Title: Glycine max LOC100780391 – Adenosine kinase

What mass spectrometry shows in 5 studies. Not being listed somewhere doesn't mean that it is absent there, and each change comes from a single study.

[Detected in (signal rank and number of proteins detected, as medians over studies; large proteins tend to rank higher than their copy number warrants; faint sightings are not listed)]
root; no. 650 of 5500 (1 study)
leaf; no. 580 of 1800 (3 studies, 560 to 1500)
radicle; no. 990 of 3100 (1 study)